Title: Caenorhabditis elegans AO66 ankyrin (unc-44)

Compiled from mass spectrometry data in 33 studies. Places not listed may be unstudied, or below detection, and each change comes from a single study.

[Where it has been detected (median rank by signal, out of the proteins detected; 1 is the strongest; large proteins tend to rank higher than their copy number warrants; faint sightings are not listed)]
- whole body (Caenorhabditis elegans with Salmonella enterica); no. 120 of 320 (1 study)
- whole animal; no. 580 of 4700 (4 studies, 500 to 1200)
- young adult; no. 460 of 3000 (4 studies, 85 to 640)
- whole organism; no. 620 of 3800 (7 studies, 150 to 1900)
- whole body; no. 760 of 4700 (7 studies, 210 to 1600)
- L4 larva; no. 610 of 1700 (1 study)
- dauer larva; no. 850 of 3100 (1 study)
- larva; no. 920 of 3300 (1 study)
- whole worm; no. 780 of 1400 (1 study)
- embryo; no. 980 of 1900 (1 study)
- adult worm; no. 1000 of 2100 (1 study)
- intestine; no. 1300 of 2100 (1 study)

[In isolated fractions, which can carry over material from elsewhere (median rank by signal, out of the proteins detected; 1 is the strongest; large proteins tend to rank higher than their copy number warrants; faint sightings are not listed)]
- whole animal, insoluble fraction; no. 340 of 3900 (1 study)
- larva, soluble fraction; no. 200 of 790 (1 study)
- whole-animal lysate, insoluble fraction; no. 370 of 2700 (1 study)
- whole-animal lysate, soluble fraction; no. 450 of 4000 (1 study)
- whole animal, polysomes; no. 610 of 2900 (1 study)

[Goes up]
- adult day 10 vs adult day 1 — single whole adult Caenorhabditis elegans worms — 1.6x (n=10)
- day 5 vs day 1 of adulthood, wild type — whole adult C. elegans worms — 1.6x (n=4)
- daf-2(e1370) vs wild type, both at day 15 of adulthood — whole adult C. elegans worms — 1.9x (n=4)
- adult day 12 vs adult day 2, both control RNAi — whole adult Caenorhabditis elegans worms fed E. coli HT115 — 1.6x (n=5)

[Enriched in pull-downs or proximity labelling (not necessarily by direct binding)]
- anti-Lys48-linked polyubiquitin IP vs anti-FLAG control IP — immunoprecipitates from wild-type Caenorhabditis elegans at day 5 of adulthood — 19x (n=3)
- MSTR-1::TurboID pull-down vs wild-type N2 (no TurboID) — streptavidin pull-downs from L4-stage Caenorhabditis elegans worms grown on OP50 with biotin at 25 C — 14x (n=3)
- UFD-3 TurboID pull-down vs no TurboID control — streptavidin pull-downs from Caenorhabditis elegans worms — 2.4x (n=3)
- TurboID::PRG-1 pull-down vs TurboID::PIE-1 3'UTR control — TurboID proximity-labelling pull-downs from adult Caenorhabditis elegans — 2.8x (n=3)

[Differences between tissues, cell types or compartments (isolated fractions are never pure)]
- gonad vs intestine, single-worm tissue — Caenorhabditis elegans — 3x lower (n=6)
- gonad vs intestine, tissue pooled from five worms — Caenorhabditis elegans — 34x lower (n=4)
- gonad vs intestine — Caenorhabditis elegans — 8.3x lower (n=3)

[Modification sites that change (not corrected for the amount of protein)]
- S3372 phosphorylation (Q17490): daf-15 knockdown vs control — L1 larvae of Caenorhabditis elegans — 2.2x lower (n=10)